## ADK-B, Adenylate kinase 4, Oryza sativa [Q08480]

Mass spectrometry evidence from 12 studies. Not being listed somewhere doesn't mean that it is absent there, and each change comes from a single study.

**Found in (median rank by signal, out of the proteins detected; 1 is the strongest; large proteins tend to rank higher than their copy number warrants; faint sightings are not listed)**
cultured cells	rank 120 of 1900 (1 study)
seed	rank 330 of 6000 (1 study)
shoot (Oryza sativa with Rhizoctonia solani)	rank 520 of 4300 (1 study)
leaf	rank 620 of 4500 (8 studies, middle half 330 to 1900)
shoot	rank 610 of 4300 (1 study)
leaf (Oryza sativa with Schizotetranychus oryzae)	rank 260 of 510 (1 study)
seedling	rank 1000 of 4200 (1 study)
anther	rank 770 of 1700 (1 study)

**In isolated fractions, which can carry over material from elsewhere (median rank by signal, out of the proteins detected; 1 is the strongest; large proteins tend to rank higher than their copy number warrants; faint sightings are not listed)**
shoot, extracellular vesicles (Oryza sativa with Rhizoctonia solani)	rank 380 of 3300 (1 study)
shoot, extracellular vesicles	rank 710 of 3900 (1 study)

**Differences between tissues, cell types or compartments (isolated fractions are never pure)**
Oryza sativa; seed vs leaf: 3.6x higher (n=3)